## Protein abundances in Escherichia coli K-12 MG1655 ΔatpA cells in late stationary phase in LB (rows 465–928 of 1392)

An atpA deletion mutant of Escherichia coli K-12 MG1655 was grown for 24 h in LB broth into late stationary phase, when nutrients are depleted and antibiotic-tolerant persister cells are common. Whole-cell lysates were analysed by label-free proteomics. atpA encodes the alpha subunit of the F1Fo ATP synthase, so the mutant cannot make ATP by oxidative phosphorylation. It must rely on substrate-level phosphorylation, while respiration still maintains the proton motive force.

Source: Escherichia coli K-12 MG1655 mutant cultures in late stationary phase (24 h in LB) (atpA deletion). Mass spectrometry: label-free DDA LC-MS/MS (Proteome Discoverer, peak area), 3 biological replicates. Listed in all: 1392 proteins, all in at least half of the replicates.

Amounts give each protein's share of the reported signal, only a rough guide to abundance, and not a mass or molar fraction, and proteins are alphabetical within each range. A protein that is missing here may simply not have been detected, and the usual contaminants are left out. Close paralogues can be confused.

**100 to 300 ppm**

| gene | name |
| --- | --- |
| aceF | Dihydrolipoyllysine-residue acetyltransferase component of pyruvate dehydrogenase complex |
| acrA | Multidrug efflux pump subunit AcrA |
| add | Adenosine deaminase |
| ahr | Aldehyde reductase Ahr |
| alaS | Alanine--tRNA ligase |
| aldB | Aldehyde dehydrogenase B |
| ansA | L-asparaginase 1 |
| apt | Adenine phosphoribosyltransferase |
| asnB | Asparagine synthetase B [glutamine-hydrolyzing] |
| astB | N-succinylarginine dihydrolase |
| azoR | FMN-dependent NADH:quinone oxidoreductase |
| bdcR | HTH-type transcriptional repressor BdcR |
| bfr | Bacterioferritin |
| bglX | Periplasmic beta-glucosidase |
| blc | Outer membrane lipoprotein Blc |
| btuB | Vitamin B12 transporter BtuB |
| cdiA | Toxin CdiA |
| cheA | Chemotaxis protein CheA |
| cheZ | Protein phosphatase CheZ |
| cmk | Cytidylate kinase |
| corC | Magnesium and cobalt efflux protein CorC |
| cpoB | Cell division coordinator CpoB |
| cpxR | Transcriptional regulatory protein CpxR |
| cstA | Peptide transporter CstA |
| curA | NADPH-dependent curcumin reductase |
| cyaY | Iron-sulfur cluster assembly protein CyaY |
| cydB | Cytochrome bd-I ubiquinol oxidase subunit 2 |
| cysP | Thiosulfate-binding protein |
| dadA | D-amino acid dehydrogenase |
| dadX | Alanine racemase, catabolic |
| darP | Dual-action ribosomal maturation protein DarP |
| dcd | dCTP deaminase |
| dcp | Dipeptidyl carboxypeptidase |
| dcuA | C4-dicarboxylate transporter DcuA |
| dcyD | D-cysteine desulfhydrase |
| ddlB | D-alanine--D-alanine ligase B |
| def | Peptide deformylase |
| degP | Periplasmic serine endoprotease DegP |
| deoA | Thymidine phosphorylase |
| dhaL | PEP-dependent dihydroxyacetone kinase, ADP-binding subunit DhaL |
| dhaM | PEP-dependent dihydroxyacetone kinase, phosphoryl donor subunit DhaM |
| dld | Quinone-dependent D-lactate dehydrogenase |
| dnaN | Beta sliding clamp |
| dsdA | D-serine dehydratase |
| fadL | Long-chain fatty acid transport protein |
| fdhE | Protein FdhE |
| fic | Probable protein adenylyltransferase Fic |
| fkpB | FKBP-type 16 kDa peptidyl-prolyl cis-trans isomerase |
| fldB | Flavodoxin 2 |
| fliA | RNA polymerase sigma factor FliA |
| fliG | Flagellar motor switch protein FliG |
| flu | Antigen 43 |
| fmt | Methionyl-tRNA formyltransferase |
| folA | Dihydrofolate reductase |
| folC | Dihydrofolate synthase/folylpolyglutamate synthase |
| folD | Bifunctional protein FolD |
| fpr | Flavodoxin/ferredoxin--NADP reductase |
| frdC | Fumarate reductase subunit C |
| fre | NAD(P)H-flavin reductase |
| ftsH | ATP-dependent zinc metalloprotease FtsH |
| fumC | Fumarate hydratase class II |
| galT | Galactose-1-phosphate uridylyltransferase |
| gatA | PTS system galactitol-specific EIIA component |
| gatD | Galactitol 1-phosphate 5-dehydrogenase |
| gcvH | Glycine cleavage system H protein |
| gcvP | Glycine dehydrogenase (decarboxylating) |
| ghrA | Glyoxylate/hydroxypyruvate reductase A |
| glcG | Protein GlcG |
| glf | UDP-galactopyranose mutase |
| glnB | Nitrogen regulatory protein P-II 1 |
| glnQ | Glutamine transport ATP-binding protein GlnQ |
| gloB | Hydroxyacylglutathione hydrolase |
| gloC | Hydroxyacylglutathione hydrolase GloC |
| glpX | Fructose-1,6-bisphosphatase 1 class 2 |
| gmhB | D-glycero-beta-D-manno-heptose-1,7-bisphosphate 7-phosphatase |
| gmk | Guanylate kinase |
| gnsA | Protein GnsA |
| gph | Phosphoglycolate phosphatase |
| gpsA | Glycerol-3-phosphate dehydrogenase [NAD(P)+] |
| gshA | Glutamate--cysteine ligase |
| gstB | Glutathione S-transferase GstB |
| guaC | GMP reductase |
| hcxB | Hydroxycarboxylate dehydrogenase B |
| hemC | Porphobilinogen deaminase |
| hemE | Uroporphyrinogen decarboxylase |
| hemX | Protein HemX |
| hisS | Histidine--tRNA ligase |
| hldD | ADP-L-glycero-D-manno-heptose-6-epimerase |
| hldE | Bifunctional protein HldE |
| hscA | Chaperone protein HscA |
| hscB | Co-chaperone protein HscB |
| hxpB | Hexitol phosphatase B |
| hybC | Hydrogenase-2 large chain |
| hypB | Hydrogenase maturation factor HypB |
| ibpA | Small heat shock protein IbpA |
| ibpB | Small heat shock protein IbpB |
| iscA | Iron-binding protein IscA |
| iscR | HTH-type transcriptional regulator IscR |
| ispB | Octaprenyl diphosphate synthase |
| ispF | 2-C-methyl-D-erythritol 2,4-cyclodiphosphate synthase |
| ivy | Inhibitor of vertebrate lysozyme |
| katG | Catalase-peroxidase |
| lepB | Signal peptidase I |
| loiP | Metalloprotease LoiP |
| lolA | Outer-membrane lipoprotein carrier protein |
| lolB | Outer-membrane lipoprotein LolB |
| lolD | Lipoprotein-releasing system ATP-binding protein LolD |
| lplA | Lipoate-protein ligase A |
| lpoA | Penicillin-binding protein activator LpoA |
| lptB | Lipopolysaccharide export system ATP-binding protein LptB |
| lptE | LPS-assembly lipoprotein LptE |
| lsrB | Autoinducer 2-binding protein LsrB |
| lsrG | (4S)-4-hydroxy-5-phosphonooxypentane-2,3-dione isomerase |
| ltaE | Low specificity L-threonine aldolase |
| maa | Maltose O-acetyltransferase |
| mak | Fructokinase |
| mdaB | NADPH:quinone oxidoreductase MdaB |
| menB | 1,4-dihydroxy-2-naphthoyl-CoA synthase |
| metG | Methionine--tRNA ligase |
| metJ | Met repressor |
| mioC | Protein MioC |
| mlaB | Intermembrane phospholipid transport system binding protein MlaB |
| mnmA | tRNA-specific 2-thiouridylase MnmA |
| moaD | Molybdopterin synthase sulfur carrier subunit |
| moaE | Molybdopterin synthase catalytic subunit |
| modA | Molybdate-binding protein ModA |
| mog | Molybdopterin adenylyltransferase |
| mreB | Cell shape-determining protein MreB |
| msrC | Free methionine-R-sulfoxide reductase |
| mtlA | PTS system mannitol-specific EIICBA component |
| mtlR | Mannitol operon repressor |
| murA | UDP-N-acetylglucosamine 1-carboxyvinyltransferase |
| murD | UDP-N-acetylmuramoylalanine--D-glutamate ligase |
| murE | UDP-N-acetylmuramoyl-L-alanyl-D-glutamate--2,6-diaminopimelate ligase |
| murF | UDP-N-acetylmuramoyl-tripeptide--D-alanyl-D-alanine ligase |
| nadC | Nicotinate-nucleotide pyrophosphorylase [carboxylating] |
| nagA | N-acetylglucosamine-6-phosphate deacetylase |
| nagE | PTS system N-acetylglucosamine-specific EIICBA component |
| nanK | N-acetylmannosamine kinase |
| narK | Nitrate/nitrite antiporter NarK |
| nikA | Nickel-binding periplasmic protein |
| nrdR | Transcriptional repressor NrdR |
| nuoE | NADH-quinone oxidoreductase subunit E |
| nuoF | NADH-quinone oxidoreductase subunit F |
| nuoG | NADH-quinone oxidoreductase subunit G |
| nuoI | NADH-quinone oxidoreductase subunit I |
| pdxI | Pyridoxine 4-dehydrogenase |
| pdxK | Pyridoxine/pyridoxal/pyridoxamine kinase |
| pdxY | Pyridoxal kinase PdxY |
| pepP | Xaa-Pro aminopeptidase |
| pflA | Pyruvate formate-lyase 1-activating enzyme |
| pncC | Nicotinamide-nucleotide amidohydrolase PncC |
| pntA | NAD(P) transhydrogenase subunit alpha |
| pntB | NAD(P) transhydrogenase subunit beta |
| poxB | Pyruvate dehydrogenase [ubiquinone] |
| ppiA | Peptidyl-prolyl cis-trans isomerase A |
| prfA | Peptide chain release factor RF1 |
| prfC | Peptide chain release factor 3 |
| prmA | Ribosomal protein L11 methyltransferase |
| proXp-y | Multifunctional Ser/Thr-tRNA deacylase ProXp-y |
| prs | Ribose-phosphate pyrophosphokinase |
| pspA | Phage shock protein A |
| ptsG | PTS system glucose-specific EIICB component |
| ptsH | Phosphocarrier protein HPr |
| ptsN | Nitrogen regulatory protein |
| pyrC | Dihydroorotase |
| pyrF | Orotidine 5'-phosphate decarboxylase |
| qorA | Quinone oxidoreductase 1 |
| rbsK | Ribokinase |
| rcnB | Nickel/cobalt homeostasis protein RcnB |
| rcsB | Transcriptional regulatory protein RcsB |
| rdgB | dITP/XTP pyrophosphatase |
| rfbC | dTDP-4-dehydrorhamnose 3,5-epimerase |
| rfbD | dTDP-4-dehydrorhamnose reductase |
| rffH | Glucose-1-phosphate thymidylyltransferase 2 |
| rho | Transcription termination factor Rho |
| ribA | GTP cyclohydrolase-2 |
| ribB | 3,4-dihydroxy-2-butanone 4-phosphate synthase |
| ribD | Riboflavin biosynthesis protein RibD |
| rihA | Pyrimidine-specific ribonucleoside hydrolase RihA |
| rimM | Ribosome maturation factor RimM |
| rlpA | Endolytic peptidoglycan transglycosylase RlpA |
| rnc | Ribonuclease 3 |
| rof | Protein rof |
| roxA | Ribosomal protein uL16 3-hydroxylase |
| rplB | Large ribosomal subunit protein uL2 |
| rplC | Large ribosomal subunit protein uL3 |
| rplD | Large ribosomal subunit protein uL4 |
| rplM | Large ribosomal subunit protein uL13 |
| rplN | Large ribosomal subunit protein uL14 |
| rplO | Large ribosomal subunit protein uL15 |
| rplP | Large ribosomal subunit protein uL16 |
| rplQ | Large ribosomal subunit protein bL17 |
| rplT | Large ribosomal subunit protein bL20 |
| rplU | Large ribosomal subunit protein bL21 |
| rplV | Large ribosomal subunit protein uL22 |
| rpsC | Small ribosomal subunit protein uS3 |
| rpsH | Small ribosomal subunit protein uS8 |
| rpsI | Small ribosomal subunit protein uS9 |
| rpsK | Small ribosomal subunit protein uS11 |
| rpsL | Small ribosomal subunit protein uS12 |
| rpsM | Small ribosomal subunit protein uS13 |
| rpsO | Small ribosomal subunit protein uS15 |
| rpsQ | Small ribosomal subunit protein uS17 |
| rpsR | Small ribosomal subunit protein bS18 |
| rpsT | Small ribosomal subunit protein bS20 |
| rsd | Regulator of sigma D |
| rsmH | Ribosomal RNA small subunit methyltransferase H |
| sdhE | FAD assembly factor SdhE |
| slyA | Transcriptional regulator SlyA |
| solA | N-methyl-L-tryptophan oxidase |
| speA | Biosynthetic arginine decarboxylase |
| speB | Agmatinase |
| speD | S-adenosylmethionine decarboxylase proenzyme |
| speE | Polyamine aminopropyltransferase |
| spy | Periplasmic chaperone Spy |
| sucA | 2-oxoglutarate dehydrogenase E1 component |
| tabA | Toxin-antitoxin biofilm protein TabA |
| tam | Trans-aconitate 2-methyltransferase |
| tap | Methyl-accepting chemotaxis protein IV |
| tas | Protein tas |
| tatB | Sec-independent protein translocase protein TatB |
| tehB | Tellurite methyltransferase |
| thrC | Threonine synthase |
| thrS | Threonine--tRNA ligase |
| thyA | Thymidylate synthase |
| treA | Periplasmic trehalase |
| trmB | tRNA (guanine-N(7)-)-methyltransferase |
| trmJ | tRNA (cytidine/uridine-2'-O-)-methyltransferase TrmJ |
| trpA | Tryptophan synthase alpha chain |
| trpB | Tryptophan synthase beta chain |
| trxC | Thioredoxin 2 |
| tyrB | Aromatic-amino-acid aminotransferase |
| ubiE | Ubiquinone/menaquinone biosynthesis C-methyltransferase UbiE |
| ugpB | sn-glycerol-3-phosphate-binding periplasmic protein UgpB |
| usg | USG-1 protein |
| ushA | Protein UshA |
| uspD | Universal stress protein D |
| uxuB | D-mannonate oxidoreductase |
| wzzB | Chain length determinant protein |
| xthA | Exodeoxyribonuclease III |
| xylF | D-xylose-binding periplasmic protein |
| yajL | Protein/nucleic acid deglycase 3 |
| yajO | 1-deoxyxylulose-5-phosphate synthase YajO |
| ybeY | Endoribonuclease YbeY |
| ybhB | UPF0098 protein YbhB |
| ybiB | Uncharacterized protein YbiB |
| ybiT | Probable ATP-binding protein YbiT |
| ycdX | Probable phosphatase YcdX |
| ycdY | Chaperone protein YcdY |
| yceD | Large ribosomal RNA subunit accumulation protein YceD |
| yceH | UPF0502 protein YceH |
| ycfP | UPF0227 protein YcfP |
| ycgL | Protein YcgL |
| yciI | Protein YciI |
| yciO | Uncharacterized protein YciO |
| ydcH | Uncharacterized protein YdcH |
| ydcL | Uncharacterized lipoprotein YdcL |
| ydcS | Bifunctional polyhydroxybutyrate synthase / ABC transporter periplasmic binding protein |
| ydcY | Uncharacterized protein YdcY |
| ydgH | Protein YdgH |
| ydhF | Oxidoreductase YdhF |
| ydhQ | Protein YdhQ |
| ydiZ | Uncharacterized protein YdiZ |
| ydjY | Uncharacterized protein YdjY |
| yebF | Protein YebF |
| yecA | Uncharacterized protein YecA |
| yecD | Isochorismatase family protein YecD |
| yecJ | Uncharacterized protein YecJ |
| yedP | Mannosyl-3-phosphoglycerate phosphatase |
| yeeZ | Protein YeeZ |
| yfcE | Phosphodiesterase YfcE |
| yfeY | Uncharacterized protein YfeY |
| yfgD | Uncharacterized protein YfgD |
| ygaM | Uncharacterized protein YgaM |
| ygdR | Uncharacterized lipoprotein YgdR |
| yggS | Pyridoxal phosphate homeostasis protein |
| yghA | Uncharacterized oxidoreductase YghA |
| yghU | Disulfide-bond oxidoreductase YghU |
| ygiC | Putative acid--amine ligase YgiC |
| ygjR | Uncharacterized oxidoreductase YgjR |
| yhbO | Protein/nucleic acid deglycase 2 |
| yhfA | Protein YhfA |
| yhhA | Uncharacterized protein YhhA |
| yhhW | Quercetin 2,3-dioxygenase |
| yhjJ | Protein YhjJ |
| yidA | Sugar phosphatase YidA |
| yidC | Membrane protein insertase YidC |
| yieP | Uncharacterized HTH-type transcriptional regulator YieP |
| yigL | Pyridoxal phosphate phosphatase YigL |
| yihI | Der GTPase-activating protein YihI |
| yjaG | Uncharacterized protein YjaG |
| yjdC | HTH-type transcriptional regulator YjdC |
| ynjH | Uncharacterized protein YnjH |
| yqcA | Flavodoxin YqcA |
| yqgE | UPF0301 protein YqgE |
| yqjC | Protein YqjC |
| yqjG | Glutathionyl-hydroquinone reductase YqjG |
| ysgA | Putative carboxymethylenebutenolidase |
| zapA | Cell division protein ZapA |
| zapD | Cell division protein ZapD |
| zapG | Z-ring associated protein G |

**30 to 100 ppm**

| gene | description |
| --- | --- |
| ampC | Beta-lactamase |
| arcB | Aerobic respiration control sensor protein ArcB |
| argE | Acetylornithine deacetylase |
| argR | Arginine repressor |
| aroA | 3-phosphoshikimate 1-carboxyvinyltransferase |
| aroB | 3-dehydroquinate synthase |
| aroH | Phospho-2-dehydro-3-deoxyheptonate aldolase, Trp-sensitive |
| astA | Arginine N-succinyltransferase |
| atpC | ATP synthase epsilon chain |
| atpD | ATP synthase subunit beta |
| atpH | ATP synthase subunit delta |
| avtA | Valine--pyruvate aminotransferase |
| bepA | Beta-barrel assembly-enhancing protease |
| chaB | Putative cation transport regulator ChaB |
| clpA | ATP-dependent Clp protease ATP-binding subunit ClpA |
| clpP | ATP-dependent Clp protease proteolytic subunit |
| clpX | ATP-dependent Clp protease ATP-binding subunit ClpX |
| cpdA | 3',5'-cyclic adenosine monophosphate phosphodiesterase CpdA |
| cyoB | Cytochrome bo(3) ubiquinol oxidase subunit 1 |
| cysE | Serine acetyltransferase |
| dkgB | Methylglyoxal reductase DkgB |
| dtd | D-aminoacyl-tRNA deacylase |
| dxs | 1-deoxy-D-xylulose-5-phosphate synthase |
| elaA | Protein ElaA |
| erfK | Probable L,D-transpeptidase ErfK/SrfK |
| eutL | Bacterial microcompartment shell protein EutL |
| fadH | 2,4-dienoyl-CoA reductase [(2E)-enoyl-CoA-producing] |
| fadR | Fatty acid metabolism regulator protein |
| fbaB | Fructose-bisphosphate aldolase class 1 |
| fetA | Probable iron export ATP-binding protein FetA |
| ffh | Signal recognition particle protein |
| folP | Dihydropteroate synthase |
| frsA | Esterase FrsA |
| ftnA | Bacterial non-heme ferritin |
| garD | Galactarate dehydratase (L-threo-forming) |
| gcvR | Glycine cleavage system transcriptional repressor |
| gpmB | Probable phosphoglycerate mutase GpmB |
| grxA | Glutaredoxin 1 |
| gsiB | Glutathione-binding protein GsiB |
| hisI | Histidine biosynthesis bifunctional protein HisIE |
| hxpA | Hexitol phosphatase A |
| hypE | Carbamoyl dehydratase HypE |
| ispA | Farnesyl diphosphate synthase |
| kdsD | Arabinose 5-phosphate isomerase KdsD |
| lepA | Elongation factor 4 |
| lgt | Phosphatidylglycerol--prolipoprotein diacylglyceryl transferase |
| ligA | DNA ligase |
| lptA | Lipopolysaccharide export system protein LptA |
| lysC | Lysine-sensitive aspartokinase 3 |
| maeA | NAD-dependent malic enzyme |
| maeB | NADP-dependent malic enzyme |
| manY | PTS system mannose-specific EIIC component |
| manZ | PTS system mannose-specific EIID component |
| mdoD | Glucans biosynthesis protein D |
| melA | Alpha-galactosidase |
| mglC | Galactose/methyl galactoside import permease protein MglC |
| minC | Probable septum site-determining protein MinC |
| mltB | Membrane-bound lytic murein transglycosylase B |
| moaC | Cyclic pyranopterin monophosphate synthase |
| mppA | Periplasmic murein peptide-binding protein MppA |
| murB | UDP-N-acetylenolpyruvoylglucosamine reductase |
| murC | UDP-N-acetylmuramate--L-alanine ligase |
| murQ | N-acetylmuramic acid 6-phosphate etherase |
| nagZ | Beta-hexosaminidase |
| nanM | N-acetylneuraminate epimerase |
| nanY | 2,7-anhydro-N-acetylneuraminate hydratase |
| narG | Respiratory nitrate reductase 1 alpha chain |
| narJ | Nitrate reductase molybdenum cofactor assembly chaperone NarJ |
| nlpD | Murein hydrolase activator NlpD |
| nlpE | Lipoprotein NlpE |
| nudE | ADP compounds hydrolase NudE |
| nudJ | Phosphatase NudJ |
| nuoB | NADH-quinone oxidoreductase subunit B |
| nuoC | NADH-quinone oxidoreductase subunit C/D |
| oppD | Oligopeptide transport ATP-binding protein OppD |
| otsA | Trehalose-6-phosphate synthase |
| panZ | PanD regulatory factor |
| pdxH | Pyridoxine/pyridoxamine 5'-phosphate oxidase |
| pncA | Nicotinamidase |
| ppiC | Peptidyl-prolyl cis-trans isomerase C |
| ppsR | Phosphoenolpyruvate synthase regulatory protein |
| pqiC | Intermembrane transport lipoprotein PqiC |
| proA | Gamma-glutamyl phosphate reductase |
| purD | Phosphoribosylamine--glycine ligase |
| purH | Bifunctional purine biosynthesis protein PurH |
| putA | Bifunctional protein PutA |
| pyrD | Dihydroorotate dehydrogenase (quinone) |
| qorB | Quinone oxidoreductase 2 |
| queA | S-adenosylmethionine:tRNA ribosyltransferase-isomerase |
| queC | 7-cyano-7-deazaguanine synthase |
| queF | NADPH-dependent 7-cyano-7-deazaguanine reductase |
| rcsF | Outer membrane lipoprotein RcsF |
| rffG | dTDP-glucose 4,6-dehydratase 2 |
| ribF | Bifunctional riboflavin kinase/FMN adenylyltransferase |
| rimP | Ribosome maturation factor RimP |
| rnt | Ribonuclease T |
| rplX | Large ribosomal subunit protein uL24 |
| rpoE | ECF RNA polymerase sigma-E factor |
| rpsU | Small ribosomal subunit protein bS21 |
| rseB | Sigma-E factor regulatory protein RseB |
| rsmG | Ribosomal RNA small subunit methyltransferase G |
| sbmC | DNA gyrase inhibitor |
| sdaB | L-serine dehydratase 2 |
| secA | Protein translocase subunit SecA |
| serA | D-3-phosphoglycerate dehydrogenase |
| slyX | Protein SlyX |
| srlD | Sorbitol-6-phosphate 2-dehydrogenase |
| sseB | Protein SseB |
| sspB | Stringent starvation protein B |
| sucB | Dihydrolipoyllysine-residue succinyltransferase component of 2-oxoglutarate dehydrogenase complex |
| sufA | Iron-sulfur cluster assembly protein SufA |
| sufC | Probable ATP-dependent transporter SufC |
| tdcB | L-threonine dehydratase catabolic TdcB |
| tdk | Thymidine kinase |
| thiL | Thiamine-monophosphate kinase |
| tldD | Metalloprotease TldD |
| tmk | Thymidylate kinase |
| trg | Methyl-accepting chemotaxis protein III |
| trpR | Trp operon repressor |
| truD | tRNA pseudouridine synthase D |
| tsaE | tRNA threonylcarbamoyladenosine biosynthesis protein TsaE |
| tusE | Sulfurtransferase TusE |
| ubiF | 3-demethoxyubiquinol 3-hydroxylase |
| ubiG | Ubiquinone biosynthesis O-methyltransferase |
| uup | ATP-binding protein Uup |
| uxaB | Altronate oxidoreductase |
| wecB | UDP-N-acetylglucosamine 2-epimerase |
| wecE | dTDP-4-amino-4,6-dideoxygalactose transaminase |
| yacL | UPF0231 protein YacL |
| yagE | Putative 2-dehydro-3-deoxy-D-gluconate aldolase YagE |
| yaiL | Uncharacterized protein YaiL |
| ybaA | Uncharacterized protein YbaA |
| ybdK | Putative glutamate--cysteine ligase 2 |
| ybeD | UPF0250 protein YbeD |
| ybfF | Esterase YbfF |
| ybgI | GTP cyclohydrolase 1 type 2 homolog |
| yccX | Acylphosphatase |
| yceB | Uncharacterized lipoprotein YceB |
| yceF | 7-methyl-GTP pyrophosphatase |
| yceI | Protein YceI |
| ycgM | Oxaloacetate tautomerase YcgM |
| yciF | Protein YciF |
| ydcF | Protein YdcF |
| yebY | Uncharacterized protein YebY |
| yedF | Putative sulfur carrier protein YedF |
| yejK | Nucleoid-associated protein YejK |
| yggN | Uncharacterized protein YggN |
| yhbW | Luciferase-like monooxygenase |
| yhgF | Protein YhgF |
| yidB | Uncharacterized protein YidB |
| yjdJ | Uncharacterized protein YjdJ |
| yjdN | Protein YjdN |
| yjgR | Uncharacterized protein YjgR |
| yjjI | Uncharacterized protein YjjI |
| ymdB | O-acetyl-ADP-ribose deacetylase |
| ymjA | Uncharacterized protein YmjA |
| ypfJ | Uncharacterized protein YpfJ |
| yqcC | Uncharacterized protein YqcC |
| yqfB | N(4)-acetylcytidine amidohydrolase |
| yrdA | Protein YrdA |
| ytfJ | Uncharacterized protein YtfJ |
| ytfP | Gamma-glutamylcyclotransferase family protein YtfP |